**Vibrio cholerae hlyA Hemolysin**

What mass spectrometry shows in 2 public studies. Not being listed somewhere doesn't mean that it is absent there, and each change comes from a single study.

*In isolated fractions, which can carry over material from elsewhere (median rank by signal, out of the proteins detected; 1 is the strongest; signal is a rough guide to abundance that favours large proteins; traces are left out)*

cultured cells, membranes: no. 410 of 1700 (1 study)

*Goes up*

rpoN knockout vs wild type, in Vibrio cholerae cells: 2.7× (n=4)
luxO knockout vs wild type, in Vibrio cholerae cells: 1.6× (n=4)
rpoN knockout vs parent strain, in Vibrio cholerae N16961 cells: 2.3× (n=4)